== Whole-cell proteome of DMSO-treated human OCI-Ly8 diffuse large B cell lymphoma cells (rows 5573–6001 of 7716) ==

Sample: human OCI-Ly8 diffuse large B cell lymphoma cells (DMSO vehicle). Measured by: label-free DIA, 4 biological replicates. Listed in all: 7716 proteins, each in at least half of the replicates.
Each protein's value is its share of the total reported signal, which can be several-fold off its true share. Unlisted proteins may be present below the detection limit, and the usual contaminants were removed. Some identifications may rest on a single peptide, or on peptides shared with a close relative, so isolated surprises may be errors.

5573. STXBP4 Syntaxin-binding protein 4	5.1 ppm
5574. CD99 CD99 antigen	5.1 ppm
5575. IL2RG Cytokine receptor common subunit gamma	5.1 ppm
5576. UBN1 Ubinuclein-1	5.1 ppm
5577. KDM3A Lysine-specific demethylase 3A	5.1 ppm
5578. KDM1B Lysine-specific histone demethylase 2	5.1 ppm
5579. RILPL2 RILP-like protein 2	5.1 ppm
5580. STK3 Serine/threonine-protein kinase 3	5.1 ppm
5581. IRF4 Interferon regulatory factor 4	5.1 ppm
5582. NEDD4 E3 ubiquitin-protein ligase NEDD4	5.1 ppm
5583. ALKBH8 tRNA (carboxymethyluridine(34)-5-O)-methyltransferase ALKBH8	5.1 ppm
5584. COQ3 Ubiquinone biosynthesis O-methyltransferase, mitochondrial	5.1 ppm
5585. RELL1 RELT-like protein 1	5.1 ppm
5586. SYNE1 Nesprin-1	5.1 ppm
5587. DNAJC15 DnaJ homolog subfamily C member 15	5.1 ppm
5588. CPSF4 Cleavage and polyadenylation specificity factor subunit 4	5.1 ppm
5589. MTMR14 Phosphatidylinositol-3,5-bisphosphate 3-phosphatase MTMR14	5.1 ppm
5590. PIAS1 E3 SUMO-protein ligase PIAS1	5.1 ppm
5591. DIAPH3 Protein diaphanous homolog 3	5.1 ppm
5592. THAP11 THAP domain-containing protein 11	5 ppm
5593. ANTKMT Adenine nucleotide translocase lysine N-methyltransferase	5 ppm
5594. EDRF1 Erythroid differentiation-related factor 1	5 ppm
5595. TMEM87B Transmembrane protein 87B	5 ppm
5596. NEURL4 Neuralized-like protein 4	5 ppm
5597. SCRN2 Secernin-2	5 ppm
5598. COMMD5 COMM domain-containing protein 5	5 ppm
5599. PMM1 Phosphomannomutase 1	5 ppm
5600. RHBDF2 Inactive rhomboid protein 2	5 ppm
5601. C3 Complement C3	5 ppm
5602. RASSF6 Ras association domain-containing protein 6	5 ppm
5603. PLEKHO2 Pleckstrin homology domain-containing family O member 2	5 ppm
5604. REXO1 RNA exonuclease 1 homolog	5 ppm
5605. GSTZ1 Maleylacetoacetate isomerase	5 ppm
5606. MEF2C Myocyte-specific enhancer factor 2C	5 ppm
5607. GMEB2 Glucocorticoid modulatory element-binding protein 2	5 ppm
5608. TARS3 Threonine--tRNA ligase 2, cytoplasmic	5 ppm
5609. CLEC16A Protein CLEC16A	5 ppm
5610. CDC37L1 Hsp90 co-chaperone Cdc37-like 1	5 ppm
5611. TAOK2 Serine/threonine-protein kinase TAO2	5 ppm
5612. HYCC1 Hyccin	5 ppm
5613. IFIT1 Antiviral innate immune response effector IFIT1	5 ppm
5614. TSR2 Pre-rRNA-processing protein TSR2 homolog	5 ppm
5615. RAB39B Ras-related protein Rab-39B	5 ppm
5616. NAPRT Nicotinate phosphoribosyltransferase	5 ppm
5617. KIF3A Kinesin-like protein KIF3A	5 ppm
5618. TADA1 Transcriptional adapter 1	5 ppm
5619. RAB3C Ras-related protein Rab-3C	5 ppm
5620. YIPF5 Protein YIPF5	5 ppm
5621. VPS37C Vacuolar protein sorting-associated protein 37C	5 ppm
5622. MBOAT7 Membrane-bound acylglycerophosphatidylinositol O-acyltransferase MBOAT7	4.9 ppm
5623. PDK1 [Pyruvate dehydrogenase (acetyl-transferring)] kinase isozyme 1, mitochondrial	4.9 ppm
5624. ZNF296 Zinc finger protein 296	4.9 ppm
5625. PANX1 Pannexin-1	4.9 ppm
5626. STK25 Serine/threonine-protein kinase 25	4.9 ppm
5627. RFX5 DNA-binding protein RFX5	4.9 ppm
5628. FTSJ1 tRNA (cytidine(32)/guanosine(34)-2'-O)-methyltransferase	4.9 ppm
5629. CD58 Lymphocyte function-associated antigen 3	4.9 ppm
5630. GTF3A Transcription factor IIIA	4.9 ppm
5631. MSL1 Male-specific lethal 1 homolog	4.9 ppm
5632. ATP6V1F V-type proton ATPase subunit F	4.9 ppm
5633. SMPDL3B Acid sphingomyelinase-like phosphodiesterase 3b	4.9 ppm
5634. RCCD1 RCC1 domain-containing protein 1	4.9 ppm
5635. MLLT1 Protein ENL	4.9 ppm
5636. PPP3R1 Calcineurin subunit B type 1	4.9 ppm
5637. MIER1 Mesoderm induction early response protein 1	4.9 ppm
5638. TENT2 Poly(A) RNA polymerase GLD2	4.9 ppm
5639. KIF18A Kinesin-like protein KIF18A	4.9 ppm
5640. NUDT14 Uridine diphosphate glucose pyrophosphatase NUDT14	4.9 ppm
5641. C1orf122 Uncharacterized protein C1orf122	4.9 ppm
5642. SSBP3 Single-stranded DNA-binding protein 3	4.9 ppm
5643. MT-ND2 NADH-ubiquinone oxidoreductase chain 2	4.9 ppm
5644. ARL6 ADP-ribosylation factor-like protein 6	4.9 ppm
5645. BRPF1 Peregrin	4.9 ppm
5646. TRMT61B tRNA (adenine(58)-N(1))-methyltransferase, mitochondrial	4.9 ppm
5647. RAB11A Ras-related protein Rab-11A	4.9 ppm
5648. CASK Peripheral plasma membrane protein CASK	4.9 ppm
5649. CENPU Centromere protein U	4.9 ppm
5650. SETD1A Histone-lysine N-methyltransferase SETD1A	4.9 ppm
5651. FASTKD3 FAST kinase domain-containing protein 3, mitochondrial	4.9 ppm
5652. DENND4C DENN domain-containing protein 4C	4.9 ppm
5653. SLAMF6 SLAM family member 6	4.9 ppm
5654. SMG5 Nonsense-mediated mRNA decay factor SMG5	4.9 ppm
5655. UBXN6 UBX domain-containing protein 6	4.9 ppm
5656. IRF2 Interferon regulatory factor 2	4.9 ppm
5657. CEP250 Centrosome-associated protein CEP250	4.8 ppm
5658. DPP8 Dipeptidyl peptidase 8	4.8 ppm
5659. ZNF217 Zinc finger protein 217	4.8 ppm
5660. SLC17A5 Sialin	4.8 ppm
5661. PYGO2 Pygopus homolog 2	4.8 ppm
5662. IFRD2 Interferon-related developmental regulator 2	4.8 ppm
5663. ADNP2 Activity-dependent neuroprotector homeobox protein 2	4.8 ppm
5664. MGAT1 Alpha-1,3-mannosyl-glycoprotein 2-beta-N-acetylglucosaminyltransferase	4.8 ppm
5665. NDUFB8 NADH dehydrogenase [ubiquinone] 1 beta subcomplex subunit 8, mitochondrial	4.8 ppm
5666. CCDC174 Coiled-coil domain-containing protein 174	4.8 ppm
5667. JADE2 E3 ubiquitin-protein ligase Jade-2	4.8 ppm
5668. TXNDC11 Thioredoxin domain-containing protein 11	4.8 ppm
5669. REEP4 Receptor expression-enhancing protein 4	4.8 ppm
5670. TMEM248 Transmembrane protein 248	4.8 ppm
5671. MAEA E3 ubiquitin-protein transferase MAEA	4.8 ppm
5672. LRR1 Leucine-rich repeat protein 1	4.8 ppm
5673. HSP90AA5P Putative heat shock protein HSP 90-alpha A5	4.8 ppm
5674. PPP1R11 E3 ubiquitin-protein ligase PPP1R11	4.8 ppm
5675. YIF1A Protein YIF1A	4.8 ppm
5676. MICU2 Calcium uptake protein 2, mitochondrial	4.8 ppm
5677. RP9 Retinitis pigmentosa 9 protein	4.8 ppm
5678. MPLKIP M-phase-specific PLK1-interacting protein	4.8 ppm
5679. FAS Tumor necrosis factor receptor superfamily member 6	4.8 ppm
5680. ZNF525 Zinc finger protein 525	4.8 ppm
5681. MX2 Interferon-induced GTP-binding protein Mx2	4.7 ppm
5682. TRMU Mitochondrial tRNA-specific 2-thiouridylase 1	4.7 ppm
5683. PTGR2 Prostaglandin reductase 2	4.7 ppm
5684. POT1 Protection of telomeres protein 1	4.7 ppm
5685. DMD Dystrophin	4.7 ppm
5686. PRMT6 Protein arginine N-methyltransferase 6	4.7 ppm
5687. RPAP2 Putative RNA polymerase II subunit B1 CTD phosphatase RPAP2	4.7 ppm
5688. NAT14 Probable N-acetyltransferase 14	4.7 ppm
5689. TCAF1 TRPM8 channel-associated factor 1	4.7 ppm
5690. YPEL5 Protein yippee-like 5	4.7 ppm
5691. TBC1D10A TBC1 domain family member 10A	4.7 ppm
5692. JAZF1 Juxtaposed with another zinc finger protein 1	4.7 ppm
5693. NDRG1 Protein NDRG1	4.7 ppm
5694. NISCH Nischarin	4.7 ppm
5695. PLCL2 Inactive phospholipase C-like protein 2	4.7 ppm
5696. SPPL2B Signal peptide peptidase-like 2B	4.7 ppm
5697. FUT8 Alpha-(1,6)-fucosyltransferase	4.7 ppm
5698. PHKA1 Phosphorylase b kinase regulatory subunit alpha, skeletal muscle isoform	4.7 ppm
5699. SURF2 Surfeit locus protein 2	4.7 ppm
5700. PTAR1 Protein prenyltransferase alpha subunit repeat-containing protein 1	4.7 ppm
5701. CRADD Death domain-containing protein CRADD	4.7 ppm
5702. SIK3 Serine/threonine-protein kinase SIK3	4.7 ppm
5703. LONP2 Lon protease homolog 2, peroxisomal	4.7 ppm
5704. SIDT2 SID1 transmembrane family member 2	4.7 ppm
5705. ACTR3B Actin-related protein 3B	4.7 ppm
5706. RECQL5 ATP-dependent DNA helicase Q5	4.7 ppm
5707. CKAP2L Cytoskeleton-associated protein 2-like	4.7 ppm
5708. KDM5A Lysine-specific demethylase 5A	4.7 ppm
5709. NSL1 Kinetochore-associated protein NSL1 homolog	4.6 ppm
5710. SPHK2 Sphingosine kinase 2	4.6 ppm
5711. AMOTL1 Angiomotin-like protein 1	4.6 ppm
5712. ING3 Inhibitor of growth protein 3	4.6 ppm
5713. USP20 Ubiquitin carboxyl-terminal hydrolase 20	4.6 ppm
5714. FAM83D Protein FAM83D	4.6 ppm
5715. PEX1 Peroxisomal ATPase PEX1	4.6 ppm
5716. SLC30A5 Proton-coupled zinc antiporter SLC30A5	4.6 ppm
5717. MIS18A Protein Mis18-alpha	4.6 ppm
5718. FAM168A Protein FAM168A	4.6 ppm
5719. MTRF1 Peptide chain release factor 1, mitochondrial	4.6 ppm
5720. P2RY8 S-geranylgeranyl-glutathione receptor P2RY8	4.6 ppm
5721. NRM Nurim	4.6 ppm
5722. ZCCHC17 Zinc finger CCHC domain-containing protein 17	4.6 ppm
5723. UPRT Uracil phosphoribosyltransferase homolog	4.6 ppm
5724. WNK2 Serine/threonine-protein kinase WNK2	4.6 ppm
5725. COMMD4 COMM domain-containing protein 4	4.6 ppm
5726. ARHGAP24 Rho GTPase-activating protein 24	4.6 ppm
5727. COMTD1 Catechol O-methyltransferase domain-containing protein 1	4.6 ppm
5728. ATG16L1 Autophagy-related protein 16-1	4.6 ppm
5729. CEP350 Centrosome-associated protein 350	4.6 ppm
5730. GTPBP6 Putative GTP-binding protein 6	4.6 ppm
5731. USP1 Ubiquitin carboxyl-terminal hydrolase 1	4.6 ppm
5732. RAB4B Ras-related protein Rab-4B	4.6 ppm
5733. JSRP1 Junctional sarcoplasmic reticulum protein 1	4.6 ppm
5734. HAUS8 HAUS augmin-like complex subunit 8	4.6 ppm
5735. CENPS Centromere protein S	4.5 ppm
5736. RERE Arginine-glutamic acid dipeptide repeats protein	4.5 ppm
5737. NFIA Nuclear factor 1 A-type	4.5 ppm
5738. CMTR2 Cap-specific mRNA (nucleoside-2'-O-)-methyltransferase 2	4.5 ppm
5739. PIP4P2 Type 2 phosphatidylinositol 4,5-bisphosphate 4-phosphatase	4.5 ppm
5740. SENP5 Sentrin-specific protease 5	4.5 ppm
5741. KIAA0930 Uncharacterized protein KIAA0930	4.5 ppm
5742. HPS1 BLOC-3 complex member HPS1	4.5 ppm
5743. NFYA Nuclear transcription factor Y subunit alpha	4.5 ppm
5744. BLVRA Biliverdin reductase A	4.5 ppm
5745. TMEM63C Osmosensitive cation channel TMEM63C	4.5 ppm
5746. PRELID1 PRELI domain-containing protein 1, mitochondrial	4.5 ppm
5747. ARHGAP9 Rho GTPase-activating protein 9	4.5 ppm
5748. ZNF865 Zinc finger protein 865	4.5 ppm
5749. DSN1 Kinetochore-associated protein DSN1 homolog	4.5 ppm
5750. RANBP10 Ran-binding protein 10	4.5 ppm
5751. PIAS4 E3 SUMO-protein ligase PIAS4	4.5 ppm
5752. POLR3F DNA-directed RNA polymerase III subunit RPC6	4.5 ppm
5753. AGMAT Guanidino acid hydrolase, mitochondrial	4.5 ppm
5754. RNF41 E3 ubiquitin-protein ligase NRDP1	4.5 ppm
5755. RYBP RING1 and YY1-binding protein	4.5 ppm
5756. AP4M1 AP-4 complex subunit mu-1	4.5 ppm
5757. NPAT Protein NPAT	4.5 ppm
5758. SLC30A1 Proton-coupled zinc antiporter SLC30A1	4.5 ppm
5759. PHF12 PHD finger protein 12	4.5 ppm
5760. WDR13 WD repeat-containing protein 13	4.5 ppm
5761. ABLIM2 Actin-binding LIM protein 2	4.5 ppm
5762. TM9SF1 Transmembrane 9 superfamily member 1	4.5 ppm
5763. CNOT7 CCR4-NOT transcription complex subunit 7	4.5 ppm
5764. MGST3 Glutathione S-transferase 3, mitochondrial	4.5 ppm
5765. ERICH5 Glutamate-rich protein 5	4.5 ppm
5766. FARS2 Phenylalanine--tRNA ligase, mitochondrial	4.4 ppm
5767. ZNF644 Zinc finger protein 644	4.4 ppm
5768. MYO6 Unconventional myosin-VI	4.4 ppm
5769. BRAF Serine/threonine-protein kinase B-raf	4.4 ppm
5770. NCF2 Neutrophil cytosol factor 2	4.4 ppm
5771. MTMR3 Phosphatidylinositol-3,5-bisphosphate 3-phosphatase MTMR3	4.4 ppm
5772. INPP5K Inositol polyphosphate 5-phosphatase K	4.4 ppm
5773. ZBTB10 Zinc finger and BTB domain-containing protein 10	4.4 ppm
5774. ATG4C Cysteine protease ATG4C	4.4 ppm
5775. SNAPC5 snRNA-activating protein complex subunit 5	4.4 ppm
5776. TWNK Twinkle mtDNA helicase	4.4 ppm
5777. NHLRC3 NHL repeat-containing protein 3	4.4 ppm
5778. ASAH1 Acid ceramidase	4.4 ppm
5779. MSRA Mitochondrial peptide methionine sulfoxide reductase	4.4 ppm
5780. MACC1 Metastasis-associated in colon cancer protein 1	4.4 ppm
5781. CBLB E3 ubiquitin-protein ligase CBL-B	4.4 ppm
5782. PRDM2 PR domain zinc finger protein 2	4.4 ppm
5783. MED19 Mediator of RNA polymerase II transcription subunit 19	4.4 ppm
5784. ISG20L2 Interferon-stimulated 20 kDa exonuclease-like 2	4.4 ppm
5785. MUL1 Mitochondrial ubiquitin ligase activator of NFKB 1	4.4 ppm
5786. MTMR4 Phosphatidylinositol-3,5-bisphosphate 3-phosphatase MTMR4	4.4 ppm
5787. S1PR2 Sphingosine 1-phosphate receptor 2	4.4 ppm
5788. REX1BD Required for excision 1-B domain-containing protein	4.4 ppm
5789. RAD54L2 Helicase ARIP4	4.4 ppm
5790. ZNF444 Zinc finger protein 444	4.4 ppm
5791. DOCK6 Dedicator of cytokinesis protein 6	4.4 ppm
5792. SLC27A5 Long-chain fatty acid transport protein 5	4.4 ppm
5793. ZNF106 Zinc finger protein 106	4.4 ppm
5794. CPD Carboxypeptidase D	4.4 ppm
5795. OSBPL2 Oxysterol-binding protein-related protein 2	4.3 ppm
5796. ZNF91 Zinc finger protein 91	4.3 ppm
5797. PECAM1 Platelet endothelial cell adhesion molecule	4.3 ppm
5798. SLC9A7 Sodium/hydrogen exchanger 7	4.3 ppm
5799. GSTM2 Glutathione S-transferase Mu 2	4.3 ppm
5800. PRUNE1 Exopolyphosphatase PRUNE1	4.3 ppm
5801. CIC Protein capicua homolog	4.3 ppm
5802. GLRX5 Glutaredoxin-related protein 5, mitochondrial	4.3 ppm
5803. LMBR1 Limb region 1 protein homolog	4.3 ppm
5804. MAPK13 Mitogen-activated protein kinase 13	4.3 ppm
5805. GPRIN1 G protein-regulated inducer of neurite outgrowth 1	4.3 ppm
5806. NCK2 Cytoplasmic protein NCK2	4.3 ppm
5807. DCP2 m7GpppN-mRNA hydrolase	4.3 ppm
5808. PIR Pirin	4.3 ppm
5809. AMBRA1 Activating molecule in BECN1-regulated autophagy protein 1	4.3 ppm
5810. CCDC32 Coiled-coil domain-containing protein 32	4.3 ppm
5811. PLA2G15 Lysosomal phospholipase A and acyltransferase	4.3 ppm
5812. PPP3CC Serine/threonine-protein phosphatase 2B catalytic subunit gamma isoform	4.3 ppm
5813. RIPK3 Receptor-interacting serine/threonine-protein kinase 3	4.3 ppm
5814. KCNQ5 Potassium voltage-gated channel subfamily KQT member 5	4.3 ppm
5815. CTDNEP1 CTD nuclear envelope phosphatase 1	4.3 ppm
5816. LMBRD1 Lysosomal cobalamin transport escort protein LMBD1	4.3 ppm
5817. MEAK7 MTOR-associated protein MEAK7	4.3 ppm
5818. PCCA Propionyl-CoA carboxylase alpha chain, mitochondrial	4.3 ppm
5819. AP1S2 AP-1 complex subunit sigma-2	4.3 ppm
5820. KIAA0319L Dyslexia-associated protein KIAA0319-like protein	4.3 ppm
5821. CNOT6L CCR4-NOT transcription complex subunit 6-like	4.3 ppm
5822. CNR2 Cannabinoid receptor 2	4.3 ppm
5823. MRPL42 Large ribosomal subunit protein mL42	4.3 ppm
5824. HLCS Biotin--protein ligase	4.3 ppm
5825. TRPM7 Transient receptor potential cation channel subfamily M member 7	4.3 ppm
5826. SLC5A6 Sodium-dependent multivitamin transporter	4.2 ppm
5827. TSPAN33 Tetraspanin-33	4.2 ppm
5828. ELMOD2 ELMO domain-containing protein 2	4.2 ppm
5829. DENND5B DENN domain-containing protein 5B	4.2 ppm
5830. PDE3B cGMP-inhibited 3',5'-cyclic phosphodiesterase 3B	4.2 ppm
5831. GCC1 GRIP and coiled-coil domain-containing protein 1	4.2 ppm
5832. INTS15 Integrator complex subunit 15	4.2 ppm
5833. STAT5B Signal transducer and activator of transcription 5B	4.2 ppm
5834. GAN Gigaxonin	4.2 ppm
5835. SDCCAG8 Serologically defined colon cancer antigen 8	4.2 ppm
5836. ABHD17B Alpha/beta hydrolase domain-containing protein 17B	4.2 ppm
5837. WDSUB1 WD repeat, SAM and U-box domain-containing protein 1	4.2 ppm
5838. GRK3 G protein-coupled receptor kinase 3	4.2 ppm
5839. TBC1D10C Carabin	4.2 ppm
5840. RPS6KA5 Ribosomal protein S6 kinase alpha-5	4.2 ppm
5841. PPP3CB Serine/threonine-protein phosphatase 2B catalytic subunit beta isoform	4.2 ppm
5842. KIF16B Kinesin-like protein KIF16B	4.2 ppm
5843. MMAA Methylmalonic aciduria type A protein, mitochondrial	4.2 ppm
5844. SELPLG P-selectin glycoprotein ligand 1	4.2 ppm
5845. PIK3CA Phosphatidylinositol 4,5-bisphosphate 3-kinase catalytic subunit alpha isoform	4.2 ppm
5846. IQCB1 IQ calmodulin-binding motif-containing protein 1	4.2 ppm
5847. ENGASE Cytosolic endo-beta-N-acetylglucosaminidase	4.2 ppm
5848. MNT Max-binding protein MNT	4.2 ppm
5849. GON7 EKC/KEOPS complex subunit GON7	4.2 ppm
5850. TRAPPC10 Trafficking protein particle complex subunit 10	4.2 ppm
5851. LSM5 U6 snRNA-associated Sm-like protein LSm5	4.2 ppm
5852. RUNX3 Runt-related transcription factor 3	4.2 ppm
5853. LACTB Serine beta-lactamase-like protein LACTB, mitochondrial	4.2 ppm
5854. RNF34 E3 ubiquitin-protein ligase RNF34	4.2 ppm
5855. SLC16A6 Monocarboxylate transporter 7	4.1 ppm
5856. NAXD ATP-dependent (S)-NAD(P)H-hydrate dehydratase	4.1 ppm
5857. LYSMD2 LysM and putative peptidoglycan-binding domain-containing protein 2	4.1 ppm
5858. PDE4DIP Myomegalin	4.1 ppm
5859. NTAQ1 Protein N-terminal glutamine amidohydrolase	4.1 ppm
5860. ICE2 Little elongation complex subunit 2	4.1 ppm
5861. MOB4 MOB-like protein phocein	4.1 ppm
5862. SDR39U1 Epimerase family protein SDR39U1	4.1 ppm
5863. FANCG Fanconi anemia group G protein	4.1 ppm
5864. DROSHA Ribonuclease 3	4.1 ppm
5865. ANKRD54 Ankyrin repeat domain-containing protein 54	4.1 ppm
5866. SGK3 Serine/threonine-protein kinase Sgk3	4.1 ppm
5867. ARHGAP10 Rho GTPase-activating protein 10	4.1 ppm
5868. RESF1 Retroelement silencing factor 1	4.1 ppm
5869. CYTIP Cytohesin-interacting protein	4.1 ppm
5870. CROT Peroxisomal carnitine O-octanoyltransferase	4.1 ppm
5871. STRADA STE20-related kinase adapter protein alpha	4.1 ppm
5872. AMPD3 AMP deaminase 3	4.1 ppm
5873. MET Hepatocyte growth factor receptor	4.1 ppm
5874. COX17 Cytochrome c oxidase copper chaperone	4.1 ppm
5875. EXO1 Exonuclease 1	4 ppm
5876. FBXO21 F-box only protein 21	4 ppm
5877. PSMC3IP Homologous-pairing protein 2 homolog	4 ppm
5878. NARF Nuclear prelamin A recognition factor	4 ppm
5879. ITGA2 Integrin alpha-2	4 ppm
5880. NAAA N-acylethanolamine-hydrolyzing acid amidase	4 ppm
5881. SDHAF2 Succinate dehydrogenase assembly factor 2, mitochondrial	4 ppm
5882. TATDN3 Deoxyribonuclease TATDN3	4 ppm
5883. NCOA6 Nuclear receptor coactivator 6	4 ppm
5884. POLG2 DNA polymerase subunit gamma-2	4 ppm
5885. MTX3 Metaxin-3	4 ppm
5886. ACTR6 Actin-related protein 6	4 ppm
5887. TARBP1 tRNA (guanosine(18)-2'-O)-methyltransferase TARBP1	4 ppm
5888. BCL2L1 Bcl-2-like protein 1	4 ppm
5889. TRIM14 Tripartite motif-containing protein 14	4 ppm
5890. KDM2B Lysine-specific demethylase 2B	4 ppm
5891. GNPTG N-acetylglucosamine-1-phosphotransferase subunit gamma	4 ppm
5892. UBR3 E3 ubiquitin-protein ligase UBR3	4 ppm
5893. POLR3K DNA-directed RNA polymerase III subunit RPC10	4 ppm
5894. FIG4 Polyphosphoinositide phosphatase	4 ppm
5895. HLA-DMA HLA class II histocompatibility antigen, DM alpha chain	4 ppm
5896. SH2D3C SH2 domain-containing protein 3C	4 ppm
5897. FBXO33 F-box only protein 33	4 ppm
5898. NEIL1 Endonuclease 8-like 1	4 ppm
5899. FAM20B Glycosaminoglycan xylosylkinase	4 ppm
5900. FOXP4 Forkhead box protein P4	4 ppm
5901. AFG1L AFG1-like ATPase	4 ppm
5902. RALGAPB Ral GTPase-activating protein subunit beta	3.9 ppm
5903. HMCES Abasic site processing protein HMCES	3.9 ppm
5904. PUSL1 tRNA pseudouridine synthase-like 1	3.9 ppm
5905. KLHL11 Kelch-like protein 11	3.9 ppm
5906. WRAP53 Telomerase Cajal body protein 1	3.9 ppm
5907. CEP44 Centrosomal protein of 44 kDa	3.9 ppm
5908. KATNB1 Katanin p80 WD40 repeat-containing subunit B1	3.9 ppm
5909. SNAP47 Synaptosomal-associated protein 47	3.9 ppm
5910. C2orf76 UPF0538 protein C2orf76	3.9 ppm
5911. PSMG4 Proteasome assembly chaperone 4	3.9 ppm
5912. LSM11 U7 snRNA-associated Sm-like protein LSm11	3.9 ppm
5913. GLT8D1 Glycosyltransferase 8 domain-containing protein 1	3.9 ppm
5914. ALKBH7 Alpha-ketoglutarate-dependent dioxygenase alkB homolog 7, mitochondrial	3.9 ppm
5915. RBCK1 RanBP-type and C3HC4-type zinc finger-containing protein 1	3.9 ppm
5916. ATP7A Copper-transporting ATPase 1	3.9 ppm
5917. ATP9B Probable phospholipid-transporting ATPase IIB	3.9 ppm
5918. ITFG1 T-cell immunomodulatory protein	3.9 ppm
5919. SGO1 Shugoshin 1	3.9 ppm
5920. JUND Transcription factor JunD	3.9 ppm
5921. KANSL1 KAT8 regulatory NSL complex subunit 1	3.9 ppm
5922. TRPM2 Transient receptor potential cation channel subfamily M member 2	3.9 ppm
5923. ZFP1 Zinc finger protein 1 homolog	3.9 ppm
5924. AP3S2 AP-3 complex subunit sigma-2	3.8 ppm
5925. SLC25A46 Mitochondrial outer membrane protein SLC25A46	3.8 ppm
5926. MANBAL Protein MANBAL	3.8 ppm
5927. FOXO1 Forkhead box protein O1	3.8 ppm
5928. C15orf39 Uncharacterized protein C15orf39	3.8 ppm
5929. RHBDD2 Rhomboid domain-containing protein 2	3.8 ppm
5930. ZC4H2 Zinc finger C4H2 domain-containing protein	3.8 ppm
5931. CTNNB1 Catenin beta-1	3.8 ppm
5932. SMG8 Nonsense-mediated mRNA decay factor SMG8	3.8 ppm
5933. SLC30A6 Zinc transporter 6	3.8 ppm
5934. SECISBP2 Selenocysteine insertion sequence-binding protein 2	3.8 ppm
5935. CLSTN1 Calsyntenin-1	3.8 ppm
5936. BCL2L12 Bcl-2-like protein 12	3.8 ppm
5937. OXSM 3-oxoacyl-[acyl-carrier-protein] synthase, mitochondrial	3.8 ppm
5938. ZBTB33 Transcriptional regulator Kaiso	3.8 ppm
5939. OCRL Inositol polyphosphate 5-phosphatase OCRL	3.8 ppm
5940. CNOT6 CCR4-NOT transcription complex subunit 6	3.8 ppm
5941. TAF1 Transcription initiation factor TFIID subunit 1	3.8 ppm
5942. TAOK1 Serine/threonine-protein kinase TAO1	3.8 ppm
5943. MED25 Mediator of RNA polymerase II transcription subunit 25	3.8 ppm
5944. OSGEPL1 tRNA N6-adenosine threonylcarbamoyltransferase, mitochondrial	3.8 ppm
5945. SLC4A11 Solute carrier family 4 member 11	3.8 ppm
5946. PSD3 PH and SEC7 domain-containing protein 3	3.8 ppm
5947. DNAJB14 DnaJ homolog subfamily B member 14	3.8 ppm
5948. PPOX Protoporphyrinogen oxidase	3.8 ppm
5949. ZNF768 Zinc finger protein 768	3.8 ppm
5950. LRRC20 Leucine-rich repeat-containing protein 20	3.8 ppm
5951. WDR48 WD repeat-containing protein 48	3.8 ppm
5952. SNAPC4 snRNA-activating protein complex subunit 4	3.7 ppm
5953. RASA1 Ras GTPase-activating protein 1	3.7 ppm
5954. RPP25 Ribonuclease P protein subunit p25	3.7 ppm
5955. MKLN1 Muskelin	3.7 ppm
5956. PRR11 Proline-rich protein 11	3.7 ppm
5957. PIK3CG Phosphatidylinositol 4,5-bisphosphate 3-kinase catalytic subunit gamma isoform	3.7 ppm
5958. TTC33 Tetratricopeptide repeat protein 33	3.7 ppm
5959. SGTB Small glutamine-rich tetratricopeptide repeat-containing protein beta	3.7 ppm
5960. BMP3 Bone morphogenetic protein 3	3.7 ppm
5961. USP38 Ubiquitin carboxyl-terminal hydrolase 38	3.7 ppm
5962. JUP Junction plakoglobin	3.7 ppm
5963. ALAD Delta-aminolevulinic acid dehydratase	3.7 ppm
5964. PCNX3 Pecanex-like protein 3	3.7 ppm
5965. DNAJC17 DnaJ homolog subfamily C member 17	3.7 ppm
5966. GLRX2 Glutaredoxin-2, mitochondrial	3.7 ppm
5967. EDEM3 ER degradation-enhancing alpha-mannosidase-like protein 3	3.7 ppm
5968. HDAC5 Histone deacetylase 5	3.7 ppm
5969. MAP3K1 Mitogen-activated protein kinase kinase kinase 1	3.7 ppm
5970. MCUB Calcium uniporter regulatory subunit MCUb, mitochondrial	3.7 ppm
5971. SPICE1 Spindle and centriole-associated protein 1	3.7 ppm
5972. TBC1D17 TBC1 domain family member 17	3.7 ppm
5973. KAT2A Histone acetyltransferase KAT2A	3.7 ppm
5974. N4BP3 NEDD4-binding protein 3	3.7 ppm
5975. GALK2 N-acetylgalactosamine kinase	3.7 ppm
5976. MAPKAP1 Target of rapamycin complex 2 subunit MAPKAP1	3.7 ppm
5977. NECAP1 Adaptin ear-binding coat-associated protein 1	3.7 ppm
5978. AFF4 AF4/FMR2 family member 4	3.7 ppm
5979. H1-2 Histone H1.2	3.7 ppm
5980. LRFN4 Leucine-rich repeat and fibronectin type-III domain-containing protein 4	3.7 ppm
5981. SHQ1 Protein SHQ1 homolog	3.7 ppm
5982. FBRSL1 Fibrosin-1-like protein	3.7 ppm
5983. DPP7 Dipeptidyl peptidase 2	3.7 ppm
5984. SMCR8 Guanine nucleotide exchange protein SMCR8	3.7 ppm
5985. ABCC5 ATP-binding cassette sub-family C member 5	3.7 ppm
5986. OSBPL1A Oxysterol-binding protein-related protein 1	3.6 ppm
5987. GDAP1 Ganglioside-induced differentiation-associated protein 1	3.6 ppm
5988. SLC38A9 Neutral amino acid transporter 9	3.6 ppm
5989. ODF2 Outer dense fiber protein 2	3.6 ppm
5990. OFD1 Centriole and centriolar satellite protein OFD1	3.6 ppm
5991. UCK1 Uridine-cytidine kinase 1	3.6 ppm
5992. FAM118A Protein FAM118A	3.6 ppm
5993. DERL2 Derlin-2	3.6 ppm
5994. SDHC Succinate dehydrogenase cytochrome b560 subunit, mitochondrial	3.6 ppm
5995. ALKBH4 Alpha-ketoglutarate-dependent dioxygenase alkB homolog 4	3.6 ppm
5996. TREX1 Three-prime repair exonuclease 1	3.6 ppm
5997. ZNF362 Zinc finger protein 362	3.6 ppm
5998. METTL9 Protein-L-histidine N-pros-methyltransferase	3.6 ppm
5999. DHX34 Probable ATP-dependent RNA helicase DHX34	3.6 ppm
6000. CARD6 Caspase recruitment domain-containing protein 6	3.6 ppm
6001. ITFG2 KICSTOR complex protein ITFG2	3.6 ppm